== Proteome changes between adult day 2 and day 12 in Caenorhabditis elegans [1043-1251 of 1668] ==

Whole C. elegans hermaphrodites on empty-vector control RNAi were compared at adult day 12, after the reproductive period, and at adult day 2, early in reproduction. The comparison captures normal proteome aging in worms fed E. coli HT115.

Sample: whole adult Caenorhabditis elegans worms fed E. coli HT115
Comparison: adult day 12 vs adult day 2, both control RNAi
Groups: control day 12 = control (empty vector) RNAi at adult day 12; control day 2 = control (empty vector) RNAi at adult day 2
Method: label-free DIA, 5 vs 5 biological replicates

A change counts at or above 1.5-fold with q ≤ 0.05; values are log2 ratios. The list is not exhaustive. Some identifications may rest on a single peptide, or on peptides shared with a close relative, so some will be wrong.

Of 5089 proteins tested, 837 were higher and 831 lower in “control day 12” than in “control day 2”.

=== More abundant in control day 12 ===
Gene	Name	Log2 fold change	Same direction in
hda-3	Histone deacetylase	+0.9	5/5
srr-4	Serpentine Receptor, class R	+0.9	5/5
chd-7	Chromodomain and Helicase Domain protein	+0.9	4/4
jac-1	Juxtamembrane domain-associated catenin	+0.9	5/5
dod-19	Downstream Of DAF-16 (Regulated by DAF-16)	+0.9	5/5
CELE_F52H2.5	Peptidase_M10 domain-containing protein	+0.9	5/5
ketn-1	Kettin homolog	+0.9	5/5
CELE_ZK829.7	Enoyl reductase (ER) domain-containing protein	+0.9	5/5
mig-14	Protein wntless homolog	+0.9	5/5
smg-6	Suppressor with Morphological effect on Genitalia	+0.9	5/5
C17H12.8	CUB-like domain-containing protein	+0.9	5/5
C18F10.7	Ankyrin repeat domain-containing protein	+0.9	5/5
efr-3	Protein EFR3 homolog	+0.9	5/5
unc-37	Transcription factor unc-37	+0.9	5/5
R166.3	Uncharacterized protein R166.3	+0.9	5/5
lec-5	Galectin	+0.9	5/5
alg-2	Protein argonaute	+0.9	5/5
CELE_F22B8.7	MOSC domain-containing protein	+0.9	5/5
CELE_R31.2	Ubiquitin-like domain-containing protein	+0.9	5/5
ncam-1	Immunoglobulin domain-containing protein F02G3.1	+0.9	5/5
ifb-2	Intermediate filament protein ifb-2	+0.9	5/5
CELE_F09F7.6	Ferritin	+0.9	5/5
CELE_F38E9.1	PLCXc domain-containing protein	+0.9	5/5
his-1	Histone H4	+0.9	5/5
far-5	Fatty Acid/Retinol binding protein	+0.9	5/5
CELE_R07B7.8	Lipase_GDSL domain-containing protein	+0.9	4/4
emb-9	Collagen alpha-1(IV) chain	+0.9	5/5
mpst-3	MercaptoPyruvate SulfurTransferase homolog	+0.9	5/5
C34E7.4	GM2 Activator Protein family member	+0.9	5/5
CELE_Y39F10B.1	FIP-RBD domain-containing protein	+0.9	5/5
dpy-30	Dosage compensation protein dpy-30	+0.9	5/5
spp-14	SaPosin-like Protein family	+0.9	5/5
cku-70	Caenorhabditis KU	+0.9	5/5
kdin-1	KiDINs220 (Vertebrate scaffold protein) homolog	+0.9	5/5
CELE_Y34D9A.7	PSP proline-rich domain-containing protein	+0.9	4/4
miz-1	MIZ-type zinc finger putative transcription factor	+0.9	4/4
mdf-2	MAD (Yeast Mitosis arrest DeFicient) related	+0.9	5/5
CELE_ZK484.3	Histone H1	+0.9	5/5
zig-11	2 (Zwei) IG domain protein	+0.9	5/5
C01B10.3	Endonuclease/exonuclease/phosphatase family protein	+0.9	5/5
aqp-4	AQuaPorin or aquaglyceroporin related	+0.9	5/5
arf-6	ADP-Ribosylation Factor related	+0.9	5/5
cpg-4	Chondroitin proteoglycan 4	+0.9	5/5
CELE_R13H4.2	Uncharacterized protein	+0.9	5/5
zig-9	2 (Zwei) IG domain protein	+0.9	5/5
rom-1	Rhomboid-related protein 1	+0.9	5/5
mig-6	Papilin	+0.9	5/5
exl-1	Chloride intracellular channel exl-1	+0.9	5/5
nex-2	Annexin	+0.9	5/5
glrx-10	Glutaredoxin-1	+0.9	5/5
nep-2	Neprilysin-2	+0.9	5/5
hex-3	HEXosaminidase	+0.9	5/5
cks-1	Cyclin-dependent kinases regulatory subunit	+0.9	5/5
ethe-1	ETHE1 (Human ETHylmalonic Encephalopathy) homolog	+0.9	5/5
gana-1	GAlactosidase/N-Acetylgalactosaminidase	+0.9	5/5
CELE_F02D8.4	Peptidase M14 carboxypeptidase A domain-containing protein	+0.9	4/4
CELE_D1086.12	DUF19 domain-containing protein	+0.9	4/4
swsn-3	SWI/SNF nucleosome remodeling complex component	+0.9	5/5
CELE_Y111B2A.2	Mitochondrial cytochrome c oxidase subunit VIc/VIIs domain-containing protein	+0.9	5/5
cas-1	Adenylyl cyclase-associated protein	+0.9	5/5
CELE_W02D7.4	aralkylamine N-acetyltransferase	+0.9	5/5
CELE_F20D1.3	Protein Skeletor	+0.9	5/5
rde-2	SH2 domain-containing protein	+0.9	5/5
acdh-7	Acyl CoA DeHydrogenase	+0.9	5/5
CELE_Y55F3BR.1	ATP-dependent RNA helicase DDX1	+0.9	5/5
CELE_D2045.9	Glycosyltransferase 25 family member	+0.9	5/5
inx-16	Innexin-16	+0.9	5/5
scav-2	SCAVenger receptor (CD36 family) related	+0.9	4/4
C56A3.6	EF-hand domain-containing protein	+0.9	5/5
unc-70	Spectrin beta chain	+0.9	5/5
pat-4	Integrin-linked protein kinase homolog pat-4	+0.9	5/5
CELE_T10B11.6	Transmembrane protein 53	+0.9	5/5
pck-1	Phosphoenolypyruvate CarboxyKinase	+0.9	5/5
rnr-1	Ribonucleoside-diphosphate reductase large subunit	+0.9	5/5
wapl-1	Wings apart-like protein homolog 1	+0.9	5/5
mup-4	Transmembrane matrix receptor MUP-4	+0.9	5/5
dpf-2	Dipeptidyl peptidase family member 2	+0.9	5/5
CELE_Y69E1A.5	Phosphatidylethanolamine-binding protein	+0.9	5/5
CELE_Y51F10.11	Uncharacterized protein	+0.8	5/5
eat-16	Regulator of G-protein signaling 7	+0.8	5/5
dgn-1	DystroGlycaN	+0.8	5/5
emb-5	Suppressor of Ty 6 homolog	+0.8	5/5
mua-6	Intermediate filament protein ifa-2	+0.8	5/5
Y66D12A.7	Glutamyl-tRNA(Gln) amidotransferase subunit C, mitochondrial	+0.8	2/2
cbd-1	Chitin-binding domain protein cbd-1	+0.8	5/5
CELE_Y43F4B.7	Amino acid transporter transmembrane domain-containing protein	+0.8	5/5
C55A6.3	DeHydrogenases, Short chain	+0.8	4/4
kcc-1	K+/Cl-Cotransporter	+0.8	5/5
tag-120	Transmembrane BAX inhibitor motif-containing protein 4	+0.8	5/5
CELE_R08E3.1	EGF-like domain-containing protein	+0.8	5/5
CELE_ZC247.1	63 kDa sperm flagellar membrane protein	+0.8	5/5
pap-1	Poly-A Polymerase	+0.8	5/5
dpy-28	Condensin complex subunit 1	+0.8	5/5
ergo-1	Piwi-like protein ergo-1	+0.8	5/5
cmtr-1	Cap-specific mRNA (nucleoside-2'-O-)-methyltransferase 1	+0.8	5/5
crn-4	3'-5' exonuclease crn-4	+0.8	5/5
CELE_T28F4.5	Mammalian cell Death Associated Protein related	+0.8	5/5
wht-2	WHiTe (Drosophila) related ABC transporter	+0.8	5/5
F09G8.7	Uncharacterized protein F09G8.7	+0.8	5/5
sod-4	Extracellular superoxide dismutase [Cu-Zn]	+0.8	5/5
rpl-11.2	Large ribosomal subunit protein uL5B	+0.8	3/3
CELE_Y53F4B.3	Transcription factor CBF/NF-Y/archaeal histone domain-containing protein	+0.8	5/5
akt-1	Serine/threonine-protein kinase akt-1	+0.8	5/5
lmtr-3	Late endosomal/lysosomal adaptor, Mapk (MAPK) and mToR (MTOR) activator homolog	+0.8	5/5

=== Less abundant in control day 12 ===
Gene	Name	Log2 fold change	Same direction in
clec-84	C-type LECtin	-0.9	3/3
F37F2.2	Probable signal recognition particle 19 kDa protein	-0.9	5/5
dkc-1	Putative H/ACA ribonucleoprotein complex subunit 4	-0.9	5/5
rps-13	Small ribosomal subunit protein uS15	-0.9	5/5
rpl-22	Large ribosomal subunit protein eL22	-0.9	5/5
aak-1	5'-AMP-activated protein kinase catalytic subunit alpha-1	-0.9	5/5
dhs-28	DeHydrogenases, Short chain	-0.9	5/5
gfm-1	Elongation factor G, mitochondrial	-0.9	5/5
rpl-19	Large ribosomal subunit protein eL19	-0.9	5/5
ntl-4	NOT-Like (Yeast CCR4/NOT complex component)	-0.9	5/5
ampd-1	Adenosine MonoPhosphate Deaminase homolog	-0.9	5/5
cct-6	T-complex protein 1 subunit zeta	-0.9	5/5
prmt-1	Protein arginine N-methyltransferase 1	-0.8	5/5
CELE_ZK792.5	Nucleolar protein 9	-0.8	5/5
W09C3.4	Probable DNA-directed RNA polymerase III subunit RPC6	-0.8	5/5
glh-2	ATP-dependent RNA helicase glh-2	-0.8	5/5
lin-41	Protein lin-41	-0.8	5/5
CELE_Y75B8A.7	U3 small nucleolar ribonucleoprotein protein MPP10	-0.8	5/5
rpl-18A	Large ribosomal subunit protein eL20	-0.8	5/5
acox-1.2	Acyl-coenzyme A oxidase acox-1.2	-0.8	5/5
CELE_F21D5.7	Signal recognition particle 54 kDa protein	-0.8	5/5
ctsa-3.1	Serine carboxypeptidase ctsa-3.1	-0.8	5/5
CELE_Y111B2A.3	Helicase sen1	-0.8	5/5
rps-4	Small ribosomal subunit protein eS4	-0.8	5/5
nol-10	NucleOLar protein	-0.8	5/5
garr-1	Probable H/ACA ribonucleoprotein complex subunit 1-like protein	-0.8	5/5
CELE_T02G5.7	Acetyl-CoA C-acetyltransferase	-0.8	5/5
rpl-17	Large ribosomal subunit protein uL22	-0.8	5/5
icd-1	Transcription factor BTF3 homolog	-0.8	5/5
rps-27	Small ribosomal subunit protein eS27	-0.8	5/5
CELE_T28C6.7	Kinesin motor domain-containing protein	-0.8	5/5
K12H4.3	Ribosome biogenesis protein BRX1 homolog	-0.8	5/5
ugt-46	Putative UDP-glucuronosyltransferase ugt-46	-0.8	5/5
CELE_F32D8.12	D-lactate dehydrogenase (cytochrome)	-0.8	5/5
CELE_T25B9.1	Aminotransferase class I/classII large domain-containing protein	-0.8	5/5
rbbp-5	Retinoblastoma-binding protein homolog 5	-0.8	5/5
Y48A6B.3	Putative H/ACA ribonucleoprotein complex subunit 2-like protein	-0.8	5/5
gld-2	Poly(A) RNA polymerase gld-2	-0.8	5/5
CELE_JC8.2	WD_REPEATS_REGION domain-containing protein	-0.8	5/5
acdh-1	Acyl CoA DeHydrogenase	-0.8	5/5
skpo-3	ShK domain and PerOxidase domain containing protein	-0.8	5/5
nlp-47	Neuropeptide-Like Protein	-0.8	5/5
rps-26	Small ribosomal subunit protein eS26	-0.8	5/5
pro-2	Nucleolar complex protein 2 homolog	-0.8	5/5
mrpl-47	Mitochondrial Ribosomal Protein, Large	-0.8	5/5
CELE_Y106G6H.8	Transmembrane protein 256 homolog	-0.8	5/5
CELE_R10H10.3	CUB domain-containing protein	-0.8	4/4
CELE_T24A6.20	YitH/HolE acetyltransferase (GNAT) domain-containing protein	-0.8	5/5
CELE_T05H4.10	Nucleolar pre-ribosomal-associated protein 1 C-terminal domain-containing protein	-0.8	5/5
CELE_T12B3.3	GP-PDE domain-containing protein	-0.8	5/5
pyr-1	Multifunctional protein pyr-1	-0.8	5/5
C18A11.1	Activator of Hsp90 ATPase homolog 1-like protein	-0.8	4/4
srpa-72	Signal recognition particle subunit SRP72	-0.8	5/5
rps-8	Small ribosomal subunit protein eS8	-0.8	5/5
CELE_ZK185.3	Glycine N-acyltransferase-like protein	-0.8	5/5
CELE_K11B4.1	Ig-like domain-containing protein	-0.8	5/5
rack-1	Small ribosomal subunit protein RACK1	-0.8	5/5
T20B12.3	Uncharacterized protein T20B12.3	-0.8	5/5
K11H12.1	Putative bolA-like protein K11H12.1	-0.8	4/4
mif-2	MIF-like protein mif-2	-0.8	5/5
ilys-5	Invertebrate LYSozyme	-0.8	5/5
cct-8	T-complex protein 1 subunit theta	-0.8	5/5
ucr-2.1	Ubiquinol-Cytochrome c oxidoReductase complex	-0.8	5/5
fbxa-185	F-box A protein	-0.8	5/5
cey-2	C. Elegans Y-box	-0.8	5/5
ugt-13	UDP-GlucuronosylTransferase	-0.8	5/5
hil-5	Histone H1.5	-0.8	5/5
CELE_F13G3.10	Nascent polypeptide-associated complex subunit alpha-like UBA domain-containing protein	-0.8	5/5
rpl-4	Large ribosomal subunit protein uL4	-0.8	5/5
rpl-6	Large ribosomal subunit protein eL6	-0.8	5/5
CELE_Y106G6D.7	RRM domain-containing protein	-0.8	4/4
alh-12	ALdehyde deHydrogenase	-0.8	5/5
CELE_F52E1.14	ZP domain-containing protein	-0.8	5/5
CELE_H20J04.4	RNA helicase	-0.8	5/5
let-355	RNA helicase	-0.8	5/5
dnj-11	DNaJ domain (Prokaryotic heat shock protein)	-0.8	5/5
ifp-1	Intermediate filament protein ifp-1	-0.8	5/5
mrpl-39	Mitochondrial Ribosomal Protein, Large	-0.8	5/5
CELE_F07A11.5	Ribokinase	-0.8	4/5
lbp-5	Fatty acid-binding protein homolog 5	-0.8	5/5
Y48B6A.1	Ribosome biogenesis protein BOP1 homolog	-0.8	5/5
tsn-1	Tudor Staphylococcal Nuclease homolog	-0.8	5/5
fib-1	rRNA 2'-O-methyltransferase fibrillarin	-0.8	5/5
ZK1127.4	Protein BCCIP homolog	-0.8	5/5
spat-2	Suppressor of PAr-Two defect	-0.8	5/5
CELE_F02E9.1	Vacuolar ATPase assembly protein VMA22	-0.8	5/5
cyc-2.1	Cytochrome c 2.1	-0.8	5/5
crt-1	Calreticulin	-0.8	5/5
rps-20	Ribosomal Protein, Small subunit	-0.8	5/5
metr-1	Probable methionine synthase	-0.8	5/5
R12E2.11	Orotate phosphoribosyltransferase	-0.8	5/5
cyp-25a2	CYtochrome P450 family	-0.8	5/5
acdh-13	Acyl CoA DeHydrogenase	-0.8	5/5
gcst-1	Aminomethyltransferase	-0.8	5/5
CELE_H35B03.2	Ribonuclease P protein subunit p30	-0.8	5/5
mrpl-9	Mitochondrial Ribosomal Protein, Large	-0.8	5/5
cytb-5.2	YTochrome B	-0.8	5/5
larp-1	La-related protein 1	-0.8	5/5
lap-1	Leucine aminopeptidase 1	-0.8	5/5
CELE_R12E2.13	MIR domain-containing protein	-0.8	5/5
cchl-1	Probable holocytochrome-c-type synthase	-0.8	5/5
timm-17B.1	Probable mitochondrial import inner membrane translocase subunit tim-17B.1	-0.8	5/5
CELE_R04F11.5	Mitochondrial import inner membrane translocase subunit Tim29	-0.8	5/5
rps-10	Ribosomal Protein, Small subunit	-0.8	5/5
umps-1	Uridine 5'-monophosphate synthase	-0.8	5/5